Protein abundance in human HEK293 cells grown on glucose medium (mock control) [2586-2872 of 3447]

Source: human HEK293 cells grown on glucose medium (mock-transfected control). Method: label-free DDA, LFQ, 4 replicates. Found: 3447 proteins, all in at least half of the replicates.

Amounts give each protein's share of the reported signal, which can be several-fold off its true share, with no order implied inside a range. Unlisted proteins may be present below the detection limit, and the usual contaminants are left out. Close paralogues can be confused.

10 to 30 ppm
* AAR2 [Q9Y312]
* ADAM10 [O14672]
* AHCTF1 [Q8WYP5]
* AMPD2 [Q01433]
* ANKRD17 [O75179]
* ANXA4 [P09525]
* AP1S1 [P61966]
* APOO [Q9BUR5]
* APP [P05067]
* ARAF [P10398]
* ARF5 [P84085]
* ARHGAP1 [Q07960]
* ARL2BP [Q9Y2Y0]
* ARPC5L [Q9BPX5]
* ASPH [Q12797]
* ASPSCR1 [Q9BZE9]
* ATAD2 [Q6PL18]
* ATF7IP [Q6VMQ6]
* AUP1 [Q9Y679]
* BAZ2A [Q9UIF9]
* BCS1L [Q9Y276]
* BIRC6 [Q9NR09]
* BPNT2 [Q9NX62]
* BRAT1 [Q6PJG6]
* BRK1 [Q8WUW1]
* BUB1B [O60566]
* C5orf22 [Q49AR2]
* CASP7 [P55210]
* CCDC22 [O60826]
* CCDC50 [Q8IVM0]
* CCS [O14618]
* CD276 [Q5ZPR3]
* CD2BP2 [O95400]
* CDC34 [P49427]
* CDC40 [O60508]
* CDCA8 [Q53HL2]
* CEP43 [O95684]
* CHD8 [Q9HCK8]
* CHMP2B [Q9UQN3]
* CLASP1 [Q7Z460]
* CLCC1 [Q96S66]
* CLIP1 [P30622]
* CMC2 [Q9NRP2]
* CMSS1 [Q9BQ75]
* CNOT9 [Q92600]
* COG7 [P83436]
* COQ5 [Q5HYK3]
* CREB1 [P16220]
* CTDSPL2 [Q05D32]
* CUX1 [P39880]
* CWC27 [Q6UX04]
* CYB5R1 [Q9UHQ9]
* DAG1 [Q14118]
* DCAF8 [Q5TAQ9]
* DEGS1 [O15121]
* DICER1 [Q9UPY3]
* DLGAP5 [Q15398]
* DNAJC10 [Q8IXB1]
* DNAJC21 [Q5F1R6]
* DOHH [Q9BU89]
* DPCD [Q9BVM2]
* DRAP1 [Q14919]
* DST [Q03001]
* EED [O75530]
* EHD1 [Q9H4M9]
* EHMT1 [Q9H9B1]
* EIF2D [P41214]
* ELMOD2 [Q8IZ81]
* ELOA [Q14241]
* ELP2 [Q6IA86]
* ENOPH1 [Q9UHY7]
* EPCAM [P16422]
* EPN1 [Q9Y6I3]
* ERGIC3 [Q9Y282]
* ERMP1 [Q7Z2K6]
* EXOC7 [Q9UPT5]
* EXOSC8 [Q96B26]
* EZH2 [Q15910]
* FAHD1 [Q6P587]
* FAHD2A/FAHD2B [Q96GK7]
* FASTKD2 [Q9NYY8]
* FLYWCH2 [Q96CP2]
* FTH1 [P02794]
* GAA [P10253]
* GADD45GIP1 [Q8TAE8]
* GALNT7 [Q86SF2]
* GBA1 [P04062]
* GCA [P28676]
* GCSH [P23434]
* GGA1 [Q9UJY5]
* GINS1 [Q14691]
* GLB1 [P16278]
* GMNN [O75496]
* GPALPP1 [Q8IXQ4]
* GPD1L [Q8N335]
* GPSM1 [Q86YR5]
* GRAMD1A [Q96CP6]
* GRIPAP1 [Q4V328]
* GTF2E2 [P29084]
* HACL1 [Q9UJ83]
* HEBP1 [Q9NRV9]
* HGH1 [Q9BTY7]
* HIKESHI [Q53FT3]
* HOOK1 [Q9UJC3]
* HPF1 [Q9NWY4]
* HSBP1 [O75506]
* HSDL1 [Q3SXM5]
* IBA57 [Q5T440]
* IMP4 [Q96G21]
* INCENP [Q9NQS7]
* INTS13 [Q9NVM9]
* IRAK1 [P51617]
* ISOC2 [Q96AB3]
* ITPK1 [Q13572]
* ITSN1 [Q15811]
* KATNB1 [Q9BVA0]
* KHDRBS3 [O75525]
* KIF14 [Q15058]
* KIF21A [Q7Z4S6]
* KNTC1 [P50748]
* LIN28B [Q6ZN17]
* LNPEP [Q9UIQ6]
* LRWD1 [Q9UFC0]
* LSM12 [Q3MHD2]
* MAD1L1 [Q9Y6D9]
* MAPK3 [P27361]
* MCRIP1 [C9JLW8]
* MED1 [Q15648]
* MGMT [P16455]
* MIEN1 [Q9BRT3]
* MIPEP [Q99797]
* MKRN2 [Q9H000]
* MLKL [Q8NB16]
* MLST8 [Q9BVC4]
* MORC2 [Q9Y6X9]
* MPDU1 [O75352]
* MPG [P29372]
* MRPL16 [Q9NX20]
* MRPL32 [Q9BYC8]
* MRPL58 [Q14197]
* MRPS10 [P82664]
* MRPS17 [Q9Y2R5]
* MRPS5 [P82675]
* MTARC1 [Q5VT66]
* MTMR1 [Q13613]
* MTR [Q99707]
* NCAPD3 [P42695]
* NCBP3 [Q53F19]
* NDUFA12 [Q9UI09]
* NDUFA2 [O43678]
* NDUFAF3 [Q9BU61]
* NDUFB1 [O75438]
* NDUFB4 [O95168]
* NDUFS4 [O43181]
* NEFL [P07196]
* NFU1 [Q9UMS0]
* NFXL1 [Q6ZNB6]
* NIF3L1 [Q9GZT8]
* NKAP [Q8N5F7]
* NPTN [Q9Y639]
* NRAS [P01111]
* NSRP1 [Q9H0G5]
* NSUN5 [Q96P11]
* NT5C3A [Q9H0P0]
* NUDT12 [Q9BQG2]
* NUDT16L1 [Q9BRJ7]
* NUP58 [Q9BVL2]
* NUSAP1 [Q9BXS6]
* NXT1/NXT2 [Q9UKK6]
* OGFR [Q9NZT2]
* ORC4 [O43929]
* OSBPL9 [Q96SU4]
* PALLD [Q8WX93]
* PANK4 [Q9NVE7]
* PC [P11498]
* PCNT [O95613]
* PCYT1A [P49585]
* PHF10 [Q8WUB8]
* PHF8 [Q9UPP1]
* PHKA1 [P46020]
* PHKG2 [P15735]
* PIP4K2C [Q8TBX8]
* PKN1 [Q16512]
* PKP2 [Q99959]
* PLK1 [P53350]
* POGLUT2 [Q6UW63]
* POLR1E [Q9GZS1]
* POLR2L [P62875]
* POLR3B [Q9NW08]
* POLR3E [Q9NVU0]
* POLRMT [O00411]
* POM121C [A8CG34]
* PPCS [Q9HAB8]
* PPIG [Q13427]
* PPP1R2/PPP1R2B [P41236]
* PPP2R1B [P30154]
* PPP2R5E [Q16537]
* PREB [Q9HCU5]
* PREPL [Q4J6C6]
* PRKAB1 [Q9Y478]
* PRKCI [P41743]
* PTPN9 [P43378]
* PURB [Q96QR8]
* QNG1 [Q5T6V5]
* RAB9A [P51151]
* RABEP1 [Q15276]
* RABGAP1 [Q9Y3P9]
* RANBP9 [Q96S59]
* RAP1A [P62834]
* RAP2C [Q9Y3L5]
* RBBP5 [Q15291]
* RBM42 [Q9BTD8]
* RCOR1 [Q9UKL0]
* RING1 [Q06587]
* RIOK1 [Q9BRS2]
* RIOX1 [Q9H6W3]
* RNGTT [O60942]
* RPIA [P49247]
* RPS19BP1 [Q86WX3]
* RRAGA/RRAGB [Q7L523]
* RRP8 [O43159]
* RSRC2 [Q7L4I2]
* RTF2 [Q9BY42]
* RTN3 [O95197]
* RUFY1 [Q96T51]
* S100A10 [P60903]
* S100A11 [P31949]
* SAMD4B [Q5PRF9]
* SAR1B [Q9Y6B6]
* SATB1 [Q01826]
* SCAF1 [Q9H7N4]
* SCAF11 [Q99590]
* SCYL1 [Q96KG9]
* SDF2 [Q99470]
* SEC11A [P67812]
* SEC24A [O95486]
* SEPTIN6 [Q14141]
* SETD3 [Q86TU7]
* SFSWAP [Q12872]
* SGTB [Q96EQ0]
* SHKBP1 [Q8TBC3]
* SLC25A24 [Q6NUK1]
* SLC27A2 [O14975]
* SLX9 [Q9NSI2]
* SMAP1 [Q8IYB5]
* SNF8 [Q96H20]
* SRA1 [Q9HD15]
* SRGAP2 [O75044]
* SRPK2 [P78362]
* SSR1 [P43307]
* STRN [O43815]
* STX4 [Q12846]
* SUPT4H1 [P63272]
* TAMM41 [Q96BW9]
* TAOK1 [Q7L7X3]
* TBC1D10B [Q4KMP7]
* TFDP1 [Q14186]
* TIMM29 [Q9BSF4]
* TJP2 [Q9UDY2]
* TK1 [P04183]
* TLE1/TLE4 [Q04724]
* TMEM165 [Q9HC07]
* TMEM209 [Q96SK2]
* TMX2 [Q9Y320]
* TOR1AIP2 [Q8NFQ8]
* TOX4 [O94842]
* TP53RK [Q96S44]
* TRIAP1 [O43715]
* TRMT5 [Q32P41]
* TTC19 [Q6DKK2]
* TUBGCP3 [Q96CW5]
* TXNL4A [P83876]
* UBAP2 [Q5T6F2]
* UPF2 [Q9HAU5]
* UQCRH [P07919]
* USP36 [Q9P275]
* VIRMA [Q69YN4]
* VPS52 [Q8N1B4]
* WAC [Q9BTA9]
* WDHD1 [O75717]
* WDR41 [Q9HAD4]
* WDR55 [Q9H6Y2]
* WIZ [O95785]
* YTHDF1 [Q9BYJ9]
* ZCCHC3 [Q9NUD5]
* ZMAT2 [Q96NC0]
* ZMYM3 [Q14202]